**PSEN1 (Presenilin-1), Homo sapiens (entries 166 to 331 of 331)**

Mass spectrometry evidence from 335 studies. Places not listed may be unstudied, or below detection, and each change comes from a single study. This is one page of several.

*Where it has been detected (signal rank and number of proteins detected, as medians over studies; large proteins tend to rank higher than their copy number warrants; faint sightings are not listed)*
* PLB-985 cells  #4000 of 5900 (1 study)
* OECM-1 cells  #4300 of 6700 (1 study)
* EOL-1 cells  #4000 of 5900 (1 study)
* 293T cells (Homo sapiens with Severe acute respiratory syndrome coronavirus 2)  #4600 of 7600 (1 study)
* WM239A cells  #4500 of 7200 (1 study)
* NCI-H660 cells  #5200 of 9500 (1 study)
* HepG2 cells  #4700 of 7800 (9 studies, middle half 3200 to 5200)
* MDA-MB-468 cells  #5000 of 8800 (2 studies, 4600 to 5400)
* transplanted colon organoids  #4400 of 6700 (1 study)
* choroid plexus organoids  #4300 of 6300 (1 study)
* hepatic stellate cells  #4300 of 6400 (1 study)
* pericytes  #4300 of 6500 (1 study)
* endothelial colony forming cells  #4900 of 8300 (1 study)
* jejunal enterocytes  #4200 of 6200 (1 study)
* pericytes (Homo sapiens with Severe acute respiratory syndrome coronavirus 2)  #4400 of 6500 (1 study)
* TT cells  #4900 of 8100 (1 study)
* enteroids  #4300 of 6300 (1 study)
* skin organoid epidermis  #4600 of 7100 (1 study)
* iPSC-derived cardiac cells  #4500 of 6800 (1 study)
* skin tumor  #4400 of 6500 (1 study)
* GAMG cells  #4700 of 7400 (1 study)
* iPSC-derived retinal pigment epithelium  #4800 of 7600 (1 study)
* HEK293T cells  #4700 of 7300 (8 studies, middle half 4100 to 4900)
* HT-29 cells  #4500 of 6700 (2 studies, 2300 to 6800)
* kidney tubulointerstitium  #4600 of 6800 (1 study)
* pericytes (Homo sapiens with Human immunodeficiency virus 1 with Severe acute respiratory syndrome coronavirus 2)  #4500 of 6500 (1 study)
* Calu-3 cells (Homo sapiens with Severe acute respiratory syndrome coronavirus 2)  #4800 of 7500 (2 studies, 4600 to 5100)
* embryonic stem cells  #5100 of 8100 (4 studies, 3600 to 6200)
* PSN1 cells  #5300 of 8900 (1 study)
* HaCaT cells  #5400 of 9000 (2 studies, 4500 to 6200)
* lung  #5600 of 9800 (2 studies, 5100 to 6100)
* glioma stem cells  #5200 of 8500 (2 studies, 4800 to 5700)
* SH-SY5Y cells  #5300 of 8700 (5 studies, 3000 to 6200)
* OCI-Ly1 cells  #5100 of 7900 (1 study)
* OPM-2 cells  #5200 of 8100 (1 study)
* Flp-In T-REx 293 cells  #5300 of 8300 (1 study)
* NCI-H1568 cells  #4900 of 7200 (1 study)
* BLM cells  #5100 of 7700 (1 study)
* kidney tubular epithelial cells  #5600 of 9200 (1 study)
* U2OS cells  #5100 of 7600 (7 studies, 3100 to 6300)
* NB1 cells  #5400 of 8300 (2 studies, 4300 to 6600)
* PANC-1 cells  #5500 of 8200 (2 studies, 5300 to 5700)
* lentoid bodies  #5700 of 8700 (1 study)
* 1321N1 cells  #6400 of 11000 (1 study)
* Mast97 cells  #5800 of 8700 (1 study)
* mobilized peripheral blood CD34+ cells  #5700 of 8300 (1 study)
* LP-1 cells  #5700 of 8100 (1 study)
* foreskin fibroblasts  #6000 of 9000 (1 study)
* MAST109 cells  #6100 of 8700 (1 study)
* embryoid bodies  #6400 of 9500 (1 study)
* LS180 cells  #7500 of 11000 (1 study)

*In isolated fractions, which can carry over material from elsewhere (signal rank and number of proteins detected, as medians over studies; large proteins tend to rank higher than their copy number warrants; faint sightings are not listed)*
* HEK293T cells, lysosomes  #230 of 2700 (1 study)
* amniotic fluid, extracellular vesicles  #380 of 3400 (1 study)
* PC-3 cells, extracellular vesicles  #200 of 670 (1 study)
* A549 cells, late endosomes (Homo sapiens with Influenza A virus)  #700 of 7200 (1 study)
* NB-EBC1 cells, plasma membrane  #740 of 5000 (1 study)
* ARPE-19 cells, late endosomes  #520 of 2400 (1 study)
* SH-SY5Y cells, plasma membrane  #730 of 4600 (1 study)
* A549 cells, early endosomes (Homo sapiens with Influenza A virus)  #940 of 7400 (1 study)
* P493-6 cells, membranes  #670 of 2700 (1 study)
* SK-N-AS cells, plasma membrane  #890 of 4400 (1 study)
* ARPE-19 cells, early endosomes  #720 of 2600 (1 study)
* MRC-5 cells, membranes  #790 of 2800 (1 study)
* IMR-5 cells, plasma membrane  #1100 of 4500 (1 study)
* Kelly cells, plasma membrane  #1000 of 3400 (1 study)
* NLF cells, plasma membrane  #1100 of 4300 (1 study)
* neuroblastoma xenograft, plasma membrane  #1100 of 4300 (1 study)
* NBL-S cells, plasma membrane  #1300 of 4800 (1 study)
* NGP cells, plasma membrane  #1500 of 5500 (1 study)

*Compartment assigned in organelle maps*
* plasma membrane  Flp-In 293 cells, MRC-5 cells, HFFF2 cells, fibroblasts, U2OS cells, CFBE41o- cells, A549 cells

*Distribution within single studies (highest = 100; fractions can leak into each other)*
* biliary tract cancer cell lines 100, upper aerodigestive tract cancer cell lines 92, pancreas cancer cell lines 82, esophagus cancer cell lines 74, down to haematopoietic and lymphoid cancer cell lines 33
* BT-549 cells 100, HCC1187 cells 60, HCC70 cells 60, HCC1937 cells 53, down to SK-BR-3 cells 34
* BT-549 cells 100, MDA-MB-453 cells 64, MDA-MB-231 cells 56, HCC1937 cells 54, down to HCC1599 cells 41
* THP-1 cells 100, ML-2 cells 96, SIG-M5 cells 95, OCI-AML3 cells 80, down to U-937 cells 36
* NALM-16 cells 100, TANOUE cells 87, CCRF-HSB-2 cells 83, TALL-104 cells 78, down to MOLT-4 cells 40
* KYSE-270 cells 100, COR-L24 cells 84, SU.86.86 cells 47, TT cells 25
* SW1990 cells 100, HPAC cells 24, AsPC-1 cells 23, PANC-1 cells 20, down to Panc 10.05 cells 3
* GIN8 cells membranes 100, GIN31 cells membranes 99, astrocytes membranes 92, GIN28 cells membranes 47
* fractions of neural stem cells: nucleus 100, whole 68, cytosol 47
* fractions of MDA-MB-231 cells: large extracellular vesicles 100, small extracellular vesicles 62, motile vesicles 55, blebbisomes 38

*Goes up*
* development group (neonates and infants) vs children and adults, in brain microvessels isolated from post-mortem human cortex: 5.7x (n=10)
* differentiated cells vs stem cells, in differentiated epithelial cells of human colon organoids grown in vitro vs stem cells of human colon organoids grown in vitro: 1.8x (n=3)
* 1% O2 vs 20% O2 for 7 days, in primary human coronary artery endothelial cells cultured for 7 days: 1.6x (n=5)
* embryoid body differentiation vs undifferentiated stem cells, in embryoid bodies differentiated from human HS980 embryonic stem cells vs human HS980 embryonic stem cells: 1.4x (n=3)
* E326K GCase overexpression vs empty vector, in human Flp-In T-REx HEK293 cells inducibly expressing V5-FLAG-tagged GCase or empty vector: 1.3x (n=2)
* MG132 vs DMSO in cysteine-free medium, in human HEK293T cells: 2x (n=4)
* Torin2 (24 h) vs DMSO, in human HMC3 microglial cells: 1.8x (n=3)
* Ngn2-induced neurons (18 days) vs hiPSCs, in human hiPSC-derived Ngn2-induced neurons vs human hiPSCs: 3.2x (n=2)
* day 4 vs day 0 of neuronal differentiation, in H9 human embryonic stem cells differentiating into induced neurons by NGN2 induction: 1.5x (n=2)
* day 6 vs day 0 of neuronal differentiation, in H9 human embryonic stem cells differentiating into induced neurons by NGN2 induction: 2x (n=2)
* day 8 vs day 0 of neuronal differentiation, in H9 human embryonic stem cells differentiating into induced neurons by NGN2 induction: 2x (n=2)
* day 10 vs day 0 of neuronal differentiation, in H9 human embryonic stem cells differentiating into induced neurons by NGN2 induction: 2x (n=2)
* day 12 vs day 0 of neuronal differentiation, in H9 human embryonic stem cells differentiating into induced neurons by NGN2 induction: 2.2x (n=2)
* day 7 of neuronal induction vs undifferentiated iPSCs, in human iPSC-derived cells carrying doxycycline-inducible NGN2, cultured feeder-free: 1.7x (n=3)
* day 14 of neuronal induction vs undifferentiated iPSCs, in human iPSC-derived cells carrying doxycycline-inducible NGN2, cultured feeder-free: 1.9x (n=3)
* day 5 vs day 3 of doxycycline-induced NGN3 differentiation, in human NGN3-inducible iPSC-derived neurons (NGN3m line) differentiated in culture: 1.5x (n=3)
* day 9 of differentiation vs day 0 iPSCs, in human Ff-I01 iPSCs differentiated into hepatocyte-like cells in 2D culture: 1.8x (n=3)
* day 11 of differentiation vs day 0 iPSCs, in human Ff-I01 iPSCs differentiated into hepatocyte-like cells in 2D culture: 2.1x (n=3)
* day 13 of differentiation vs day 0 iPSCs, in human Ff-I01 iPSCs differentiated into hepatocyte-like cells in 2D culture: 2.5x (n=3)
* day 17 of differentiation vs day 0 iPSCs, in human Ff-I01 iPSCs differentiated into hepatocyte-like cells in 2D culture: 5.5x (n=2)
* day 21 of differentiation vs day 0 iPSCs, in human Ff-I01 iPSCs differentiated into hepatocyte-like cells in 2D culture: 3.9x (n=3)
* basal-out suspension culture vs Matrigel culture, both in differentiation medium for 6 days, in human jejunal enteroids derived from adult stem cells: 2.7x (n=4)
* apical-out suspension culture vs Matrigel culture, both in differentiation medium for 6 days, in human jejunal enteroids derived from adult stem cells: 4.4x (n=4)
* activation for 6 h vs unstimulated, in human Jurkat T cells: 1.6x (n=3)
* activation for 18 h vs unstimulated, in human Jurkat T cells: 1.7x (n=3)
* pitavastatin (24 h) vs DMSO, in LacZ-expressing cells, in chronically BRAF-inhibitor adapted human K029A melanoma cells: 1.3x (n=3)
* MYLIP knockdown vs non-targeting control, in lysosomes isolated by Lyso-IP from human K562 CRISPRi cells (total lysosomal extract): 1.5x (n=3)
* hepatocellular carcinoma tumor vs adjacent non-tumor tissue, in liver tissue from patients with hepatocellular carcinoma: 2.3x (n=124)
* day 15 of differentiation vs day 0, wild type, in human LUHMES cells differentiated towards neurons in culture: 2.6x (n=3)
* long-term estrogen-deprived (LTED) cells in their own estrogen-free medium vs parental cells in normal medium, in human MCF7 breast cancer cells: 1.8x (n=3)
* M1 polarization (LPS + IFN-gamma) vs M2 polarization (IL-4 + IL-13), in in vitro polarized macrophages derived from blood monocytes of healthy donors: 1.9x (n=3)
* CAF-induced MDSC vs immature dendritic cells, in monocyte-derived myeloid cells from healthy human blood donors: 2x (n=3)
* DOT1L inhibitor plus EZH2 inhibitor vs DMSO, in human OCI-Ly8 diffuse large B cell lymphoma cells: 1.5x (n=4)
* RMC-7977 (168 h) vs DMSO, in human PANC-1 pancreatic cancer cells: 1.9x (n=3)
* day 3 vs day 0 of neuronal induction, 2D culture, in human ReNcell neural stem cells differentiated into neurons: 1.4x (n=2)
* differentiated vs undifferentiated, wild type, in human SH-SY5Y neuroblastoma cells: 2x (n=3)
* retinoic acid in 10% FBS for 6 days vs undifferentiated, in human SH-SY5Y neuroblastoma cells: 2.1x (n=3)
* differentiation for 10 days vs undifferentiated, wild type, in human SH-SY5Y neuroblastoma cells: 2.7x (n=3)
* 40 nM bis-HTE-dd-cGAMP for 18 h vs untreated, in human THP-1 monocytic cells: 1.9x (n=4)
* prostratin vs untreated, in human U1 promonocytic cells latently infected with HIV-1: 1.5x (n=3)
* 1 mM glyoxal (48 h) vs untreated, in primary human umbilical vein endothelial cells (HUVEC): 1.6x (n=4)
* TBXT-inhibiting DARPin D4 vs control DARPin E3_5, both with IGFBP3 knockout, in human UM-Chor1 chordoma cells expressing Cas9: 1.7x (n=3)

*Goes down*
* term vs second trimester gestation, in extracellular vesicles isolated from human amniotic fluid: 2.9x (n=6)
* cortical organoids (IDMA medium) vs undifferentiated iPSCs, in 10-week cortical organoids differentiated from human induced pluripotent stem cells vs human induced pluripotent stem cells (UCLiOO017-A-1 line): quantified only in iPSC (n=3)
* HNF4A DNA-binding domain deletion vs wild type, at day 16, in immature hepatocytes (day 16 of differentiation) derived from human embryonic stem cells: 1.6x (n=4)
* day 60 vs day 5 of maturation, wild type, in human iPSC-derived cardiomyocytes: quantified only in WT day 5 (n=3)
* ATP6V1E1 knockdown vs non-targeting control, in lysosomes isolated by Lyso-IP from human K562 CRISPRi cells (total lysosomal extract): 2.2x (n=3)
* 100 nM CG-428 (2 h) vs DMSO, in human KM-12 colorectal cancer cells: 1.5x (n=3)
* tamoxifen-resistant (TAMR) vs parental, both serum-starved and unstimulated, in human MCF7 breast cancer cells: 1.8x (n=3)
* Melbourne Medium vs conventional DMEM, both in 2D culture, in human MDA-MB-231 breast cancer cells: 1.8x (n=4)
* 48 h after enzymatic dissociation vs undissociated monolayer, in human induced pluripotent stem cell-derived retinal pigment epithelium monolayers: 1.3x (n=3)
* DON vs untreated, in human U1 promonocytic cells latently infected with HIV-1: 1.4x (n=3)
* DON vs untreated, in human U937 promonocytic cells: 1.6x (n=3)
* DON plus prostratin vs untreated, in human U937 promonocytic cells: 1.8x (n=3)
* reconditioning with whole blood vs decellularized, in tissue-engineered human veins: 1.3x (n=15)

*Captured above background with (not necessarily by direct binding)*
* FLAG-SPSB1 pull-down vs empty vector pull-down, in anti-FLAG pull-downs from human 293FT cells: quantified only in SPSB1 bait (n=4)
* wild-type envelope pull-down vs control pull-down, in anti-FLAG pull-downs from human HaCaT keratinocytes expressing FLAG-tagged dengue virus envelope protein: 4x (n=3)
* ZDHHC20(Y181G) vs wild-type ZDHHC20, both labelled with 18-Bz probe, in probe-labelled, click-enriched proteins from human HEK293T cells overexpressing ZDHHC20: quantified only in Y181G mutant (n=4)
* with hydroxylamine vs without hydroxylamine, in acyl-biotin exchange pull-downs from human HEK293T cells: quantified only in with hydroxylamine (n=2)
* alk-16 labelling vs DMSO, both hydroxylamine eluted, in click chemistry streptavidin pull-downs (hydroxylamine eluted) from human HEK293T cells: quantified only in alk-16 (n=3)
* lysosomal APEX2 (LAMP1) vs cytosolic APEX2 (NES), in streptavidin pull-downs of APEX2-biotinylated proteins from human HEK293T cells: 4.7x (n=3)
* late endosome/lysosome APEX2 (LAMTOR1) vs cytosolic APEX2 (NES), in streptavidin pull-downs of APEX2-biotinylated proteins from human HEK293T cells: 7.6x (n=3)
* wild-type envelope pull-down vs control pull-down, in anti-FLAG pull-downs from human Huh7 cells expressing FLAG-tagged dengue virus envelope protein: quantified only in Huh7 WT E (n=3)
* E273T envelope pull-down vs control pull-down, in anti-FLAG pull-downs from human Huh7 cells expressing FLAG-tagged dengue virus envelope protein: quantified only in Huh7 E273T (n=3)
* ZDHHC20(Y181G) vs wild-type ZDHHC20, both labelled with 18-Bz probe, in probe-labelled, click-enriched proteins from human PANC-1 cells overexpressing ZDHHC20: quantified only in Y181G mutant (n=4)

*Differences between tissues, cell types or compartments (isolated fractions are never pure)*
* late vs early endosomes, infected without amphotericin B, in Homo sapiens A549 cells: 1.5x higher (n=3)
* membrane/organelle fraction vs cytosol, resting cells, in Homo sapiens CD4+ T cells: 2.3x higher (n=3)
* isolated cerebral vessels vs bulk cortical tissue, in cortical brain tissue of healthy adult humans: 3x higher (n=4)
* 100,000 g pellet vs 10,000 g pellet, in extracellular vesicles from conditioned medium of human Jurkat cells: 1.7x higher (n=3)
* nucleus vs cytosol, in human neural stem cells: 2.1x higher (n=4)

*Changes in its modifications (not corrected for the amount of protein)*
* S245 phosphorylation (E7ES96): DYRK1A(WT)-SFB overexpression vs parental, in human RPE-1 retinal pigment epithelial cells: 1.8x higher (n=4)
* S245 phosphorylation (E7ES96): kinase-dead DYRK1A(K188R)-SFB vs wild-type DYRK1A-SFB overexpression, in human RPE-1 retinal pigment epithelial cells: 1.4x lower (n=4)
* S273 phosphorylation (E7ES96): DYRK1A(WT)-SFB overexpression vs parental, in human RPE-1 retinal pigment epithelial cells: 2x higher (n=4)
* S273 phosphorylation (E7ES96): kinase-dead DYRK1A(K188R)-SFB vs wild-type DYRK1A-SFB overexpression, in human RPE-1 retinal pigment epithelial cells: 1.9x lower (n=4)
* S274 phosphorylation (E7ES96): DYRK1A(WT)-SFB overexpression vs parental, in human RPE-1 retinal pigment epithelial cells: 1.5x higher (n=4)
* S274 phosphorylation (E7ES96): kinase-dead DYRK1A(K188R)-SFB vs wild-type DYRK1A-SFB overexpression, in human RPE-1 retinal pigment epithelial cells: 1.8x lower (n=4)
* S275 phosphorylation (E7ES96): DYRK1A(WT)-SFB overexpression vs parental, in human RPE-1 retinal pigment epithelial cells: 1.4x higher (n=4)
* S275 phosphorylation (E7ES96): kinase-dead DYRK1A(K188R)-SFB vs wild-type DYRK1A-SFB overexpression, in human RPE-1 retinal pigment epithelial cells: 1.5x lower (n=4)
* S366 phosphorylation (P49768): CRP-XL (10 µg/ml, 5 min) vs resting, in washed blood platelets from healthy adult volunteers: 1.4x lower (n=5)
* S366 phosphorylation (P49768): 10% serum (10 min) vs untreated, in human BT-474 cells: 33x higher (n=4)
* S366 phosphorylation (P49768): DYRK1B-SFB overexpression (doxycycline, 36 h) vs DYRK1B control line, in human RPE1 epithelial cells: 1.4x higher (n=2)
* S367 phosphorylation (P49768): 10% serum (10 min) vs untreated, in human cardiac myocytes (HCM) in culture: 1.5x lower (n=4)
* S367 phosphorylation (P49768): MRTX1257 (72 h) vs DMSO, in human NCI-H358 lung cancer cells: 1.4x higher (n=4)
* S43 phosphorylation (P49768): 2 µM rosiglitazone vs solvent control, in differentiated human SGBS adipocytes at day 12: 3.2x lower (n=4)
* S43 phosphorylation (P49768): 8 days vs 0 min of differentiation, in human pluripotent stem cells differentiating into cerebral organoids: 1.3x higher (n=4)
* S59 phosphorylation (P49768): 10% serum (10 min) vs untreated, in human HaCaT cells: 19x higher (n=4)